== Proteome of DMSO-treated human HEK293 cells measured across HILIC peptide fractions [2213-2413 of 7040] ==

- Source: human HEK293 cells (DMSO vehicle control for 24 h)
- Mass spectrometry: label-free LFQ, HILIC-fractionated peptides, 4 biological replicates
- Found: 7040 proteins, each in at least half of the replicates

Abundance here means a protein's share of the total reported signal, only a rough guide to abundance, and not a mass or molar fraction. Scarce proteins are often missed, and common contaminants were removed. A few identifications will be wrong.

rank,symbol,amount (ppm)
2213,NAF1,64
2214,RPE,64
2215,ZC3H18,64
2216,CUL5,64
2217,CDK6,64
2218,FLII,64
2219,POLR2E,64
2220,IMP3,64
2221,MIX23,64
2222,MRPS9,64
2223,ANAPC7,64
2224,DCUN1D5,64
2225,NCAPH,64
2226,NUP188,64
2227,RAB11FIP1,64
2228,MLEC,64
2229,SCARB2,64
2230,ZNF766,64
2231,PON2,64
2232,UBR4,63
2233,TTK,63
2234,HDHD2,63
2235,OSTC,63
2236,TP53BP1,63
2237,CPNE1,63
2238,VPS39,63
2239,TUBB4A,63
2240,GCLC,63
2241,KIAA1143,63
2242,PEA15,63
2243,CISD1,63
2244,RPAP3,63
2245,ARGLU1,63
2246,CNBP,63
2247,CDKN2AIP,63
2248,CDC27,63
2249,OSBPL8,63
2250,NDUFS7,62
2251,RRP9,62
2252,NDUFA12,62
2253,UBLCP1,62
2254,CIAO2B,62
2255,WASHC4,62
2256,SPR,62
2257,DVL2,62
2258,GALK1,62
2259,SCAMP1,62
2260,STAT1,62
2261,GPKOW,62
2262,AFG3L2,62
2263,ORC2,62
2264,WRAP73,62
2265,ACAD9,62
2266,ELOA,62
2267,ARHGAP17,62
2268,NAA20,62
2269,EXOSC5,62
2270,MAPT,62
2271,OGFOD1,62
2272,ATP6V1G1,62
2273,PRRC1,61
2274,BCKDHA,61
2275,NDUFB1,61
2276,ERAL1,61
2277,BUD31,61
2278,GLYR1,61
2279,TMEM30A,61
2280,RTF2,61
2281,DCAF1,61
2282,CSTF1,61
2283,DHX57,61
2284,NUP88,61
2285,OCLN,61
2286,SHPK,61
2287,SLC7A5,60
2288,BCKDHB,60
2289,CUSTOS,60
2290,NRAS,60
2291,UBFD1,60
2292,CASK,60
2293,ZNF579,60
2294,PRIM2,60
2295,ASDURF,60
2296,TBC1D15,60
2297,CDC123,60
2298,FECH,60
2299,RBBP9,60
2300,SPATS2L,60
2301,TMSB15C/TMSB15B/TMSB15A,60
2302,PSMG1,60
2303,IWS1,60
2304,KYAT3,60
2305,MMTAG2,60
2306,ALDH2,60
2307,RPL26L1,60
2308,AKAP8,60
2309,STAT3,60
2310,ZC3H4,60
2311,COX7A2L,60
2312,WDFY1,60
2313,MRPS16,60
2314,TTF2,60
2315,DLG1,59
2316,SUGP2,59
2317,SMCHD1,59
2318,CTCF,59
2319,SPG21,59
2320,MYEF2,59
2321,USP15,59
2322,ARL1,59
2323,CPSF1,59
2324,ADPRS,59
2325,MBOAT7,59
2326,C19orf53,59
2327,NAT14,59
2328,HEATR6,59
2329,CISD3,59
2330,DDX52,59
2331,SNX9,59
2332,SDF4,59
2333,SCIN,59
2334,URB1,59
2335,SLC33A1,59
2336,LUZP1,59
2337,DUS3L,59
2338,STRN,59
2339,SENP3,59
2340,LARP4B,59
2341,TRIOBP,58
2342,IPO11,58
2343,LSM6,58
2344,ATE1,58
2345,MIA2,58
2346,MAK16,58
2347,CETN2,58
2348,SARS2,58
2349,PPP3CA,58
2350,DNAJB12,58
2351,PIP4K2C,58
2352,TIMM8A,58
2353,BCS1L,58
2354,NRDC,58
2355,SNX1,58
2356,SLTM,58
2357,SFXN4,58
2358,MAP9,58
2359,MRPS17,58
2360,LSM12,58
2361,GUK1,58
2362,ECD,58
2363,UTP3,58
2364,MYO1B,58
2365,DNAJB1,58
2366,NEK7,58
2367,MICAL3,58
2368,PLCB4,57
2369,INTS14,57
2370,DNMBP,57
2371,TAF6L,57
2372,TIMM23,57
2373,SNAP29,57
2374,PRIM1,57
2375,OGT,57
2376,TRIP13,57
2377,GCA,57
2378,PTDSS2,57
2379,GNAS,57
2380,PPP4R2,57
2381,ZCCHC8,57
2382,LRBA,57
2383,GADD45GIP1,57
2384,ASPH,57
2385,USP39,57
2386,AURKB,57
2387,DDA1,57
2388,UBAP2,57
2389,SCLY,57
2390,PHF3,57
2391,TMEM11,56
2392,THYN1,56
2393,MYO5C,56
2394,NOMO1,56
2395,STRBP,56
2396,FDX1,56
2397,CTU2,56
2398,MRPL17,56
2399,HSPA1L,56
2400,SQLE,56
2401,TBL3,56
2402,ACOX1,56
2403,HECTD1,56
2404,CTBP1,56
2405,UBE2Z,56
2406,THOC7,56
2407,KPNA4,56
2408,KIF20A,56
2409,LZIC,56
2410,CNOT3,56
2411,PLAA,56
2412,GTF3C3,56
2413,ISY1,56